== GOT1, Aspartate aminotransferase, cytoplasmic, Bos taurus ==

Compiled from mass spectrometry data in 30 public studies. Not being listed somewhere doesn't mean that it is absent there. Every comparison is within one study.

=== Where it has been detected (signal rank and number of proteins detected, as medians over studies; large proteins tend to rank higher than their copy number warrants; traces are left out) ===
* liver	rank 42 of 720 (1 study)
* vitreous humor	rank 57 of 1200 (1 study)
* cerebral cortex	rank 74 of 1200 (1 study)
* submandibular gland	rank 130 of 3100 (1 study)
* longissimus thoracis muscle	rank 80 of 600 (1 study)
* anterior pituitary	rank 210 of 3800 (1 study)
* kidney	rank 260 of 5200 (1 study)
* arcuate nucleus	rank 240 of 4300 (1 study)
* skeletal muscle	rank 96 of 580 (2 studies, 80 to 110)
* rumen wall	rank 130 of 560 (1 study)
* granulosa cells	rank 370 of 4100 (1 study)
* corpus luteum	rank 340 of 1700 (1 study)
* foodcrust	rank 120 of 230 (1 study)
* MDBK cells	rank 640 of 3100 (1 study)
* MDBK cells (Bos taurus with Caprine alphaherpesvirus 1)	rank 670 of 3100 (1 study)
* sperm	rank 500 of 1700 (3 studies, 390 to 740)
* endometrial epithelial cells	rank 520 of 1700 (1 study)
* rumen epithelium	rank 740 of 3000 (1 study)
* oocytes	rank 500 of 840 (1 study)
* testis	rank 1200 of 4400 (1 study)
* myoblasts	rank 1300 of 4800 (1 study)
* blastocyst	rank 960 of 2300 (1 study)
* 4-6 cell embryo	rank 830 of 1600 (1 study)
* embryo	rank 910 of 1700 (1 study)
* 8-12 cell embryo	rank 880 of 1600 (1 study)
* soft palate epithelial cells (Bos taurus with Foot-and-mouth disease virus)	rank 1200 of 2400 (1 study)
* peripheral blood lymphocytes	rank 1100 of 1900 (1 study)
* cumulus cells	rank 1200 of 2100 (1 study)

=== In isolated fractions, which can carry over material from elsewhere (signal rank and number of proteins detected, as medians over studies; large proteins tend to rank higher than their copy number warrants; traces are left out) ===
* rod outer segments, membranes	rank 220 of 2900 (1 study)
* lens cortex, soluble fraction	rank 130 of 510 (1 study)
* seminal plasma, extracellular vesicles	rank 400 of 1800 (1 study)

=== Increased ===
* pregnancy month >7 vs month 1-2 [corpus luteum of German Fleckvieh dairy cows]: 1.6-fold (n=8)

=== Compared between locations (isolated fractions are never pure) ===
* outer cortex region 1 vs outer cortex region 2 [soluble fraction of lens cortex fiber cells from bovine lenses]: 5.7-fold lower (n=4)
* outer cortex region 2 vs inner cortex [insoluble fraction of lens cortex fiber cells from bovine lenses]: 2.7-fold lower (n=4)
* outer cortex region 2 vs inner cortex [soluble fraction of lens cortex fiber cells from bovine lenses]: 1.6-fold lower (n=4)